# Caenorhabditis elegans atx-3, Ataxin-3 homolog

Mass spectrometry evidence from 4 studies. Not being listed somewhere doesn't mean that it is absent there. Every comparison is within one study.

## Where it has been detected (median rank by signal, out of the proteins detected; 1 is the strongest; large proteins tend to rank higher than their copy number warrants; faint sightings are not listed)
- whole organism | no. 3100 of 5200 (2 studies, 2900 to 3400)
- whole animal | no. 4200 of 6000 (1 study)

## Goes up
- adult day 12 vs adult day 2, both control RNAi [whole adult Caenorhabditis elegans worms fed E. coli HT115]: 2× (n=5)